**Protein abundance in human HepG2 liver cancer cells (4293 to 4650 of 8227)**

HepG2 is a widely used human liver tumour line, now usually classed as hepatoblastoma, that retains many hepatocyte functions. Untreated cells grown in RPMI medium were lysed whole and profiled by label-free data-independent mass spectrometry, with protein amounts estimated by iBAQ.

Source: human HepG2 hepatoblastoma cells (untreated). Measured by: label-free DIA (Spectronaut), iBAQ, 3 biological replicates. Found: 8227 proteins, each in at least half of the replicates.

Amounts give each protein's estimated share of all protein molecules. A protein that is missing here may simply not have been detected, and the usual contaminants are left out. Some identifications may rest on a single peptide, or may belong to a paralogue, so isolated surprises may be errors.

- SNX24 (Sorting nexin-24) [8 ppm]
- MFN1 (Mitofusin-1) [8 ppm]
- FIBP (Acidic fibroblast growth factor intracellular-binding protein) [8 ppm]
- MAPKAPK3 (MAP kinase-activated protein kinase 3) [8 ppm]
- IL6ST (Interleukin-6 receptor subunit beta) [8 ppm]
- ASCC1 (Activating signal cointegrator 1 complex subunit 1) [8 ppm]
- MON2 (Protein MON2 homolog) [8 ppm]
- RBM33 (RNA-binding protein 33) [8 ppm]
- GIT1 (ARF GTPase-activating protein GIT1) [8 ppm]
- RIF1 (Telomere-associated protein RIF1) [8 ppm]
- CPE (Carboxypeptidase E) [8 ppm]
- DNAAF10 (Dynein axonemal assembly factor 10) [8 ppm]
- MPC1 (Mitochondrial pyruvate carrier 1) [8 ppm]
- SLC29A1 (Equilibrative nucleoside transporter 1) [8 ppm]
- DPYSL4 (Dihydropyrimidinase-related protein 4) [8 ppm]
- PTOV1 (Prostate tumor-overexpressed gene 1 protein) [8 ppm]
- EPB41L5 (Band 4.1-like protein 5) [8 ppm]
- EOGT (EGF domain-specific O-linked N-acetylglucosamine transferase) [8 ppm]
- SLC35E1 (Solute carrier family 35 member E1) [7.9 ppm]
- AS3MT (Arsenite methyltransferase) [7.9 ppm]
- TIMM10B (Mitochondrial import inner membrane translocase subunit Tim10 B) [7.9 ppm]
- VMA12 (Vacuolar ATPase assembly protein VMA12) [7.9 ppm]
- ZNF512B (Zinc finger protein 512B) [7.9 ppm]
- VMA22 (Vacuolar ATPase assembly protein VMA22) [7.9 ppm]
- RABGEF1 (Rab5 GDP/GTP exchange factor) [7.9 ppm]
- OSBPL2 (Oxysterol-binding protein-related protein 2) [7.9 ppm]
- MYORG (Myogenesis-regulating glycosidase) [7.9 ppm]
- MALT1 (Mucosa-associated lymphoid tissue lymphoma translocation protein 1) [7.9 ppm]
- TOR1A (Torsin-1A) [7.9 ppm]
- PARP2 (Poly [ADP-ribose] polymerase 2) [7.9 ppm]
- TBC1D10B (TBC1 domain family member 10B) [7.9 ppm]
- CRTC1 (CREB-regulated transcription coactivator 1) [7.9 ppm]
- ZMYM3 (Zinc finger MYM-type protein 3) [7.9 ppm]
- SGTB (Small glutamine-rich tetratricopeptide repeat-containing protein beta) [7.9 ppm]
- MANBA (Beta-mannosidase) [7.9 ppm]
- ZC3H4 (Zinc finger CCCH domain-containing protein 4) [7.9 ppm]
- PBX2 (Pre-B-cell leukemia transcription factor 2) [7.9 ppm]
- MTARC1 (Mitochondrial amidoxime-reducing component 1) [7.9 ppm]
- NAA35 (N-alpha-acetyltransferase 35, NatC auxiliary subunit) [7.9 ppm]
- ZNF346 (Zinc finger protein 346) [7.8 ppm]
- TRIM33 (E3 ubiquitin-protein ligase TRIM33) [7.8 ppm]
- ATP11A (Phospholipid-transporting ATPase IH) [7.8 ppm]
- MIA3 (Transport and Golgi organization protein 1 homolog) [7.8 ppm]
- UQCC5 (Ubiquinol-cytochrome c reductase complex assembly factor 5) [7.8 ppm]
- DTD2 (D-aminoacyl-tRNA deacylase 2) [7.8 ppm]
- ARRB1 (Beta-arrestin-1) [7.8 ppm]
- CBL (E3 ubiquitin-protein ligase CBL) [7.8 ppm]
- RBM6 (RNA-binding protein 6) [7.8 ppm]
- DNAJC5 (DnaJ homolog subfamily C member 5) [7.8 ppm]
- GCC2 (GRIP and coiled-coil domain-containing protein 2) [7.8 ppm]
- DENND1A (DENN domain-containing protein 1A) [7.7 ppm]
- KAT8 (Histone acetyltransferase KAT8) [7.7 ppm]
- STK38 (Serine/threonine-protein kinase 38) [7.7 ppm]
- PPP6R1 (Serine/threonine-protein phosphatase 6 regulatory subunit 1) [7.7 ppm]
- RNASEH1 (Ribonuclease H1) [7.7 ppm]
- SMG8 (Nonsense-mediated mRNA decay factor SMG8) [7.7 ppm]
- ISCA2 (Iron-sulfur cluster assembly 2 homolog, mitochondrial) [7.7 ppm]
- STEEP1 (STING ER exit protein) [7.7 ppm]
- NVL (Nuclear valosin-containing protein-like) [7.7 ppm]
- PPT2 (Lysosomal thioesterase PPT2) [7.7 ppm]
- COMMD4 (COMM domain-containing protein 4) [7.7 ppm]
- MPP7 (MAGUK p55 subfamily member 7) [7.7 ppm]
- CRYBG1 (Beta/gamma crystallin domain-containing protein 1) [7.6 ppm]
- DOHH (Deoxyhypusine hydroxylase) [7.6 ppm]
- NBAS (NBAS subunit of NRZ tethering complex) [7.6 ppm]
- IKBKG (NF-kappa-B essential modulator) [7.6 ppm]
- PPFIBP1 (Liprin-beta-1) [7.6 ppm]
- TTC19 (Tetratricopeptide repeat protein 19, mitochondrial) [7.6 ppm]
- KIFC1 (Kinesin-like protein KIFC1) [7.6 ppm]
- BHMT2 (S-methylmethionine--homocysteine S-methyltransferase BHMT2) [7.6 ppm]
- YTHDC2 (3'-5' RNA helicase YTHDC2) [7.6 ppm]
- TLE1 (Transducin-like enhancer protein 1) [7.6 ppm]
- TBK1 (Serine/threonine-protein kinase TBK1) [7.6 ppm]
- ALG9 (Alpha-1,2-mannosyltransferase ALG9) [7.6 ppm]
- TAP1 (Antigen peptide transporter 1) [7.6 ppm]
- FUT8 (Alpha-(1,6)-fucosyltransferase) [7.6 ppm]
- PRR5 (Proline-rich protein 5) [7.6 ppm]
- TAP2 (Antigen peptide transporter 2) [7.6 ppm]
- SHCBP1 (SHC SH2 domain-binding protein 1) [7.6 ppm]
- DIPK2A (Divergent protein kinase domain 2A) [7.6 ppm]
- TLN2 (Talin-2) [7.5 ppm]
- IFT81 (Intraflagellar transport protein 81 homolog) [7.5 ppm]
- LGALS8 (Galectin-8) [7.5 ppm]
- GASK1B (Golgi-associated kinase 1B) [7.5 ppm]
- CMTM6 (CKLF-like MARVEL transmembrane domain-containing protein 6) [7.5 ppm]
- NR2F6 (Nuclear receptor subfamily 2 group F member 6) [7.5 ppm]
- KBTBD12 (Kelch repeat and BTB domain-containing protein 12) [7.5 ppm]
- KCMF1 (E3 ubiquitin-protein ligase KCMF1) [7.5 ppm]
- BUD13 (BUD13 homolog) [7.5 ppm]
- NGEF (Ephexin-1) [7.5 ppm]
- PTGR3 (Prostaglandin reductase 3) [7.5 ppm]
- TRABD (TraB domain-containing protein) [7.5 ppm]
- DNAJC13 (DnaJ homolog subfamily C member 13) [7.5 ppm]
- SNIP1 (Smad nuclear-interacting protein 1) [7.5 ppm]
- PRKAA2 (5'-AMP-activated protein kinase catalytic subunit alpha-2) [7.5 ppm]
- DNAJB6 (DnaJ homolog subfamily B member 6) [7.5 ppm]
- PPP1R21 (Protein phosphatase 1 regulatory subunit 21) [7.5 ppm]
- ESRP2 (Epithelial splicing regulatory protein 2) [7.5 ppm]
- PHF8 (Histone lysine demethylase PHF8) [7.5 ppm]
- USP48 (Ubiquitin carboxyl-terminal hydrolase 48) [7.5 ppm]
- PATL1 (Protein PAT1 homolog 1) [7.5 ppm]
- ERI1 (3'-5' exoribonuclease 1) [7.4 ppm]
- PPFIA1 (Liprin-alpha-1) [7.4 ppm]
- TDRP (Testis development-related protein) [7.4 ppm]
- MECP2 (Methyl-CpG-binding protein 2) [7.4 ppm]
- CALCOCO2 (Calcium-binding and coiled-coil domain-containing protein 2) [7.4 ppm]
- MKRN2 (E3 ubiquitin-protein ligase makorin-2) [7.4 ppm]
- KHNYN (Protein KHNYN) [7.4 ppm]
- GPAT3 (Glycerol-3-phosphate acyltransferase 3) [7.4 ppm]
- TMEM106B (Transmembrane protein 106B) [7.4 ppm]
- HTATSF1 (17S U2 SnRNP complex component HTATSF1) [7.4 ppm]
- CMTM3 (CKLF-like MARVEL transmembrane domain-containing protein 3) [7.4 ppm]
- PPP4R3A (Serine/threonine-protein phosphatase 4 regulatory subunit 3A) [7.4 ppm]
- AFMID (Kynurenine formamidase) [7.4 ppm]
- POLG (DNA polymerase subunit gamma-1) [7.4 ppm]
- GDAP2 (Ganglioside-induced differentiation-associated protein 2) [7.4 ppm]
- OSBPL10 (Oxysterol-binding protein-related protein 10) [7.4 ppm]
- STAMBPL1 (AMSH-like protease) [7.4 ppm]
- HSCB (Iron-sulfur cluster co-chaperone protein HscB) [7.4 ppm]
- DAXX (Death domain-associated protein 6) [7.4 ppm]
- PINX1 (PIN2/TERF1-interacting telomerase inhibitor 1) [7.4 ppm]
- TBC1D9B (TBC1 domain family member 9B) [7.4 ppm]
- FBLN1 (Fibulin-1) [7.4 ppm]
- ANAPC5 (Anaphase-promoting complex subunit 5) [7.4 ppm]
- MED4 (Mediator of RNA polymerase II transcription subunit 4) [7.3 ppm]
- RBPJ (Recombining binding protein suppressor of hairless) [7.3 ppm]
- WDR91 (WD repeat-containing protein 91) [7.3 ppm]
- FILIP1L (Filamin A-interacting protein 1-like) [7.3 ppm]
- USP13 (Ubiquitin carboxyl-terminal hydrolase 13) [7.3 ppm]
- RAB24 (Ras-related protein Rab-24) [7.3 ppm]
- FRA10AC1 (Protein FRA10AC1) [7.3 ppm]
- CFI (Complement factor I) [7.3 ppm]
- TELO2 (Telomere length regulation protein TEL2 homolog) [7.3 ppm]
- PBRM1 (Protein polybromo-1) [7.3 ppm]
- ITSN2 (Intersectin-2) [7.3 ppm]
- RPUSD2 (Pseudouridylate synthase RPUSD2) [7.3 ppm]
- ETFDH (Electron transfer flavoprotein-ubiquinone oxidoreductase, mitochondrial) [7.3 ppm]
- NT5C3B (7-methylguanosine phosphate-specific 5'-nucleotidase) [7.3 ppm]
- ZNF598 (E3 ubiquitin-protein ligase ZNF598) [7.3 ppm]
- TRMU (Mitochondrial tRNA-specific 2-thiouridylase 1) [7.3 ppm]
- RBKS (Ribokinase) [7.3 ppm]
- SKP2 (S-phase kinase-associated protein 2) [7.3 ppm]
- GLRX2 (Glutaredoxin-2, mitochondrial) [7.3 ppm]
- POLE4 (DNA polymerase epsilon subunit 4) [7.3 ppm]
- JUND (Transcription factor JunD) [7.3 ppm]
- NUDT15 (Nucleotide triphosphate diphosphatase NUDT15) [7.3 ppm]
- CARD19 (Caspase recruitment domain-containing protein 19) [7.3 ppm]
- SIRT3 (NAD-dependent protein deacetylase sirtuin-3, mitochondrial) [7.2 ppm]
- CEP131 (Centrosomal protein of 131 kDa) [7.2 ppm]
- BCL2L13 (Bcl-2-like protein 13) [7.2 ppm]
- NHEJ1 (Non-homologous end-joining factor 1) [7.2 ppm]
- PDLIM2 (PDZ and LIM domain protein 2) [7.2 ppm]
- RSRC1 (Serine/Arginine-related protein 53) [7.2 ppm]
- EEPD1 (Endonuclease/exonuclease/phosphatase family domain-containing protein 1) [7.2 ppm]
- FGFR4 (Fibroblast growth factor receptor 4) [7.2 ppm]
- SAAL1 (Protein SAAL1) [7.2 ppm]
- UBR5 (E3 ubiquitin-protein ligase UBR5) [7.2 ppm]
- TIMM8A (Mitochondrial import inner membrane translocase subunit Tim8 A) [7.2 ppm]
- EML2 (Echinoderm microtubule-associated protein-like 2) [7.2 ppm]
- KCTD5 (BTB/POZ domain-containing protein KCTD5) [7.2 ppm]
- LDLR (Low-density lipoprotein receptor) [7.2 ppm]
- AKT2 (RAC-beta serine/threonine-protein kinase) [7.2 ppm]
- TYW5 (tRNA wybutosine-synthesizing protein 5) [7.2 ppm]
- LAMB2 (Laminin subunit beta-2) [7.2 ppm]
- RCOR1 (REST corepressor 1) [7.2 ppm]
- PHLDB2 (Pleckstrin homology-like domain family B member 2) [7.2 ppm]
- PHKA2 (Phosphorylase b kinase regulatory subunit alpha, liver isoform) [7.2 ppm]
- STK17A (Serine/threonine-protein kinase 17A) [7.2 ppm]
- DAB2 (Disabled homolog 2) [7.2 ppm]
- CNOT10 (CCR4-NOT transcription complex subunit 10) [7.1 ppm]
- ARFGEF1 (Brefeldin A-inhibited guanine nucleotide-exchange protein 1) [7.1 ppm]
- SUN1 (SUN domain-containing protein 1) [7.1 ppm]
- LHPP (Phospholysine phosphohistidine inorganic pyrophosphate phosphatase) [7.1 ppm]
- WASHC5 (WASH complex subunit 5) [7.1 ppm]
- PTTG1IP (Pituitary tumor-transforming gene 1 protein-interacting protein) [7.1 ppm]
- KANK1 (KN motif and ankyrin repeat domain-containing protein 1) [7.1 ppm]
- PALM (Paralemmin-1) [7.1 ppm]
- STX6 (Syntaxin-6) [7.1 ppm]
- RIPK1 (Receptor-interacting serine/threonine-protein kinase 1) [7.1 ppm]
- OGFOD3 (2-oxoglutarate and iron-dependent oxygenase domain-containing protein 3) [7.1 ppm]
- POLR3E (DNA-directed RNA polymerase III subunit RPC5) [7.1 ppm]
- NSMCE2 (E3 SUMO-protein ligase NSE2) [7.1 ppm]
- IGFBP2 (Insulin-like growth factor-binding protein 2) [7.1 ppm]
- RABEP2 (Rab GTPase-binding effector protein 2) [7.1 ppm]
- NLRX1 (NLR family member X1) [7.1 ppm]
- DHRS3 (Short-chain dehydrogenase/reductase 3) [7.1 ppm]
- AHR (Aryl hydrocarbon receptor) [7.1 ppm]
- RANBP10 (Ran-binding protein 10) [7.1 ppm]
- CCNY (Cyclin-Y) [7.1 ppm]
- ZMAT2 (Zinc finger matrin-type protein 2) [7.1 ppm]
- CHPT1 (Cholinephosphotransferase 1) [7.1 ppm]
- UBQLN4 (Ubiquilin-4) [7.1 ppm]
- PYCR3 (Pyrroline-5-carboxylate reductase 3) [7.1 ppm]
- GNG4 (Guanine nucleotide-binding protein G(I)/G(S)/G(O) subunit gamma-4) [7.1 ppm]
- METTL8 (tRNA N(3)-cytidine methyltransferase METTL8, mitochondrial) [7.1 ppm]
- UBE2E1 (Ubiquitin-conjugating enzyme E2 E1) [7 ppm]
- ZFP36L1 (mRNA decay activator protein ZFP36L1) [7 ppm]
- RSF1 (Remodeling and spacing factor 1) [7 ppm]
- MTERF4 (Transcription termination factor 4, mitochondrial) [7 ppm]
- NFAT5 (Nuclear factor of activated T-cells 5) [7 ppm]
- C5orf22 (UPF0489 protein C5orf22) [7 ppm]
- HABP2 (Factor VII-activating protease) [7 ppm]
- STAT6 (Signal transducer and activator of transcription 6) [7 ppm]
- GDE1 (Glycerophosphodiester phosphodiesterase 1) [7 ppm]
- LRSAM1 (E3 ubiquitin-protein ligase LRSAM1) [7 ppm]
- DIDO1 (Death-inducer obliterator 1) [7 ppm]
- TRMT2A (tRNA (uracil-5-)-methyltransferase homolog A) [7 ppm]
- SHFL (Shiftless antiviral inhibitor of ribosomal frameshifting protein) [7 ppm]
- POGZ (Pogo transposable element with ZNF domain) [7 ppm]
- CHURC1 (Protein Churchill) [7 ppm]
- PRKAB1 (5'-AMP-activated protein kinase subunit beta-1) [7 ppm]
- PLEKHF2 (Pleckstrin homology domain-containing family F member 2) [7 ppm]
- CERT1 (Ceramide transfer protein) [7 ppm]
- KIAA1191 (Putative monooxygenase p33MONOX) [7 ppm]
- ACTR6 (Actin-related protein 6) [7 ppm]
- MKI67 (Proliferation marker protein Ki-67) [7 ppm]
- CXXC1 (CXXC-type zinc finger protein 1) [7 ppm]
- DGAT1 (Diacylglycerol O-acyltransferase 1) [6.9 ppm]
- MTRR (Methionine synthase reductase) [6.9 ppm]
- TM7SF2 (Delta(14)-sterol reductase TM7SF2) [6.9 ppm]
- STXBP4 (Syntaxin-binding protein 4) [6.9 ppm]
- MLST8 (Target of rapamycin complex subunit LST8) [6.9 ppm]
- CDCA3 (Cell division cycle-associated protein 3) [6.9 ppm]
- WDR45B (WD repeat domain phosphoinositide-interacting protein 3) [6.9 ppm]
- DESI1 (Desumoylating isopeptidase 1) [6.9 ppm]
- BCR (Breakpoint cluster region protein) [6.9 ppm]
- C1orf198 (Uncharacterized protein C1orf198) [6.9 ppm]
- MAP7D1 (MAP7 domain-containing protein 1) [6.9 ppm]
- PPL (Periplakin) [6.9 ppm]
- FGFR3 (Fibroblast growth factor receptor 3) [6.9 ppm]
- AKT1 (RAC-alpha serine/threonine-protein kinase) [6.9 ppm]
- ACBD6 (Acyl-CoA-binding domain-containing protein 6) [6.9 ppm]
- PUS10 (tRNA pseudouridine synthase Pus10) [6.9 ppm]
- ORC6 (Origin recognition complex subunit 6) [6.9 ppm]
- POLR2D (DNA-directed RNA polymerase II subunit RPB4) [6.9 ppm]
- MYLK (Myosin light chain kinase, smooth muscle) [6.9 ppm]
- UBE2Q1 (Ubiquitin-conjugating enzyme E2 Q1) [6.9 ppm]
- GDPD3 (Lysophospholipase D GDPD3) [6.9 ppm]
- LYRM2 (LYR motif-containing protein 2) [6.9 ppm]
- FAM114A2 (Protein FAM114A2) [6.9 ppm]
- AURKB (Aurora kinase B) [6.9 ppm]
- STK25 (Serine/threonine-protein kinase 25) [6.9 ppm]
- SYVN1 (E3 ubiquitin-protein ligase synoviolin) [6.9 ppm]
- TMEM126B (Complex I assembly factor TMEM126B, mitochondrial) [6.8 ppm]
- TOR4A (Torsin-4A) [6.8 ppm]
- UBQLN2 (Ubiquilin-2) [6.8 ppm]
- ZMYND8 (MYND-type zinc finger-containing chromatin reader ZMYND8) [6.8 ppm]
- KAT7 (Histone acetyltransferase KAT7) [6.8 ppm]
- FKBP7 (Peptidyl-prolyl cis-trans isomerase FKBP7) [6.8 ppm]
- MDN1 (Midasin) [6.8 ppm]
- ERBB2 (Receptor tyrosine-protein kinase erbB-2) [6.8 ppm]
- GALK2 (N-acetylgalactosamine kinase) [6.8 ppm]
- NTAN1 (Protein N-terminal asparagine amidohydrolase) [6.8 ppm]
- FABP4 (Fatty acid-binding protein, adipocyte) [6.8 ppm]
- HPS5 (BLOC-2 complex member HPS5) [6.8 ppm]
- CSRP2 (Cysteine and glycine-rich protein 2) [6.8 ppm]
- CDK12 (Cyclin-dependent kinase 12) [6.8 ppm]
- ARPIN (Arpin) [6.7 ppm]
- PHYHD1 (Phytanoyl-CoA dioxygenase domain-containing protein 1) [6.7 ppm]
- DHX29 (ATP-dependent RNA helicase DHX29) [6.7 ppm]
- FNBP1 (Formin-binding protein 1) [6.7 ppm]
- STX10 (Syntaxin-10) [6.7 ppm]
- MLKL (Mixed lineage kinase domain-like protein) [6.7 ppm]
- IVNS1ABP (Influenza virus NS1A-binding protein) [6.7 ppm]
- PPP1R9B (Neurabin-2) [6.7 ppm]
- FAR1 (Fatty acyl-CoA reductase 1) [6.7 ppm]
- IMPA2 (Inositol monophosphatase 2) [6.7 ppm]
- RAB11FIP1 (Rab11 family-interacting protein 1) [6.7 ppm]
- PTDSS2 (Phosphatidylserine synthase 2) [6.7 ppm]
- VTI1A (Vesicle transport through interaction with t-SNAREs homolog 1A) [6.7 ppm]
- ZNHIT2 (Zinc finger HIT domain-containing protein 2) [6.7 ppm]
- ZNF439 (Zinc finger protein 439) [6.7 ppm]
- ERBIN (Erbin) [6.7 ppm]
- ARID1B (AT-rich interactive domain-containing protein 1B) [6.7 ppm]
- CHMP2B (Charged multivesicular body protein 2b) [6.7 ppm]
- FYTTD1 (UAP56-interacting factor) [6.7 ppm]
- AAMDC (Mth938 domain-containing protein) [6.7 ppm]
- FAM177A1 (Protein FAM177A1) [6.6 ppm]
- ABCB7 (Iron-sulfur clusters transporter ABCB7, mitochondrial) [6.6 ppm]
- MTMR6 (Phosphatidylinositol-3,5-bisphosphate 3-phosphatase MTMR6) [6.6 ppm]
- JAK1 (Tyrosine-protein kinase JAK1) [6.6 ppm]
- RWDD1 (RWD domain-containing protein 1) [6.6 ppm]
- UBE2B (Ubiquitin-conjugating enzyme E2 B) [6.6 ppm]
- PLEKHA6 (Pleckstrin homology domain-containing family A member 6) [6.6 ppm]
- TPM2 (Tropomyosin beta chain) [6.6 ppm]
- NDE1 (Nuclear distribution protein nudE homolog 1) [6.6 ppm]
- TXNIP (Thioredoxin-interacting protein) [6.6 ppm]
- GATC (Glutamyl-tRNA(Gln) amidotransferase subunit C, mitochondrial) [6.6 ppm]
- KIF11 (Kinesin-like protein KIF11) [6.6 ppm]
- DMAC2 (Distal membrane-arm assembly complex protein 2) [6.6 ppm]
- P3H4 (Endoplasmic reticulum protein SC65) [6.6 ppm]
- SMARCAD1 (SWI/SNF-related matrix-associated actin-dependent regulator of chromatin subfamily A containing DEAD/H box 1) [6.6 ppm]
- UTP23 (rRNA-processing protein UTP23 homolog) [6.6 ppm]
- WNK1 (Serine/threonine-protein kinase WNK1) [6.6 ppm]
- NEDD4L (E3 ubiquitin-protein ligase NEDD4-like) [6.6 ppm]
- LRCH3 (DISP complex protein LRCH3) [6.6 ppm]
- NUB1 (NEDD8 ultimate buster 1) [6.6 ppm]
- BRAT1 (Integrator complex assembly factor BRAT1) [6.6 ppm]
- KIF21A (Kinesin-like protein KIF21A) [6.6 ppm]
- TBC1D24 (TBC1 domain family member 24) [6.6 ppm]
- SAP130 (Histone deacetylase complex subunit SAP130) [6.6 ppm]
- ZNF24 (Zinc finger protein 24) [6.6 ppm]
- FAT1 (Protocadherin Fat 1) [6.6 ppm]
- FCHSD2 (F-BAR and double SH3 domains protein 2) [6.5 ppm]
- MCAM (Cell surface glycoprotein MUC18) [6.5 ppm]
- CEBPE (CCAAT/enhancer-binding protein epsilon) [6.5 ppm]
- KDELR3 (ER lumen protein-retaining receptor 3) [6.5 ppm]
- CTU2 (Cytoplasmic tRNA 2-thiolation protein 2) [6.5 ppm]
- PREPL (Prolyl endopeptidase-like) [6.5 ppm]
- COMMD6 (COMM domain-containing protein 6) [6.5 ppm]
- IGF1R (Insulin-like growth factor 1 receptor) [6.5 ppm]
- PARS2 (Probable proline--tRNA ligase, mitochondrial) [6.5 ppm]
- SMC5 (Structural maintenance of chromosomes protein 5) [6.5 ppm]
- CD151 (CD151 antigen) [6.5 ppm]
- HTT (Huntingtin) [6.5 ppm]
- SDHAF2 (Succinate dehydrogenase assembly factor 2, mitochondrial) [6.5 ppm]
- ARL15 (ADP-ribosylation factor-like protein 15) [6.5 ppm]
- MICU2 (Calcium uptake protein 2, mitochondrial) [6.5 ppm]
- MNAT1 (CDK-activating kinase assembly factor MAT1) [6.5 ppm]
- F8A1 (40-kDa huntingtin-associated protein) [6.5 ppm]
- DEGS1 (Sphingolipid delta(4)-desaturase DES1) [6.5 ppm]
- HSF1 (Heat shock factor protein 1) [6.5 ppm]
- TBC1D17 (TBC1 domain family member 17) [6.5 ppm]
- ROCK1 (Rho-associated protein kinase 1) [6.5 ppm]
- FOXA1 (Hepatocyte nuclear factor 3-alpha) [6.4 ppm]
- PDCD2 (Programmed cell death protein 2) [6.4 ppm]
- EXOC8 (Exocyst complex component 8) [6.4 ppm]
- IQSEC1 (IQ motif and SEC7 domain-containing protein 1) [6.4 ppm]
- MALSU1 (Mitochondrial assembly of ribosomal large subunit protein 1) [6.4 ppm]
- PIK3C2A (Phosphatidylinositol 4-phosphate 3-kinase C2 domain-containing subunit alpha) [6.4 ppm]
- ANKZF1 (tRNA endonuclease ANKZF1) [6.4 ppm]
- TARBP2 (RISC-loading complex subunit TARBP2) [6.4 ppm]
- INTS9 (Integrator complex subunit 9) [6.4 ppm]
- PLEKHA7 (Pleckstrin homology domain-containing family A member 7) [6.4 ppm]
- ENTPD6 (Ectonucleoside triphosphate diphosphohydrolase 6) [6.4 ppm]
- WAPL (Wings apart-like protein homolog) [6.4 ppm]
- PIK3R4 (Phosphoinositide 3-kinase regulatory subunit 4) [6.4 ppm]
- MAP2K7 (Dual specificity mitogen-activated protein kinase kinase 7) [6.4 ppm]
- CDYL (Chromodomain Y-like protein) [6.4 ppm]
- ID1 (DNA-binding protein inhibitor ID-1) [6.4 ppm]
- MAN1A2 (Mannosyl-oligosaccharide 1,2-alpha-mannosidase IB) [6.4 ppm]
- RALGAPB (Ral GTPase-activating protein subunit beta) [6.4 ppm]
- HLTF (Helicase-like transcription factor) [6.4 ppm]
- KEAP1 (Kelch-like ECH-associated protein 1) [6.4 ppm]
- KIF4A (Chromosome-associated kinesin KIF4A) [6.4 ppm]
- ZFAND2B (AN1-type zinc finger protein 2B) [6.4 ppm]
- SEPTIN6 (Septin-6) [6.4 ppm]
- RGS10 (Regulator of G-protein signaling 10) [6.4 ppm]
- SLC33A1 (Acetyl-coenzyme A transporter 1) [6.4 ppm]
- BCL2L2 (Bcl-2-like protein 2) [6.4 ppm]
- PGK2 (Phosphoglycerate kinase 2) [6.4 ppm]
- INTS1 (Integrator complex subunit 1) [6.4 ppm]
- ZNHIT6 (Box C/D snoRNA protein 1) [6.4 ppm]
- ACD (Adrenocortical dysplasia protein homolog) [6.4 ppm]
- SCFD2 (Sec1 family domain-containing protein 2) [6.4 ppm]
- FAM83D (Protein FAM83D) [6.4 ppm]
- MXRA8 (Matrix remodeling-associated protein 8) [6.3 ppm]
- LYN (Tyrosine-protein kinase Lyn) [6.3 ppm]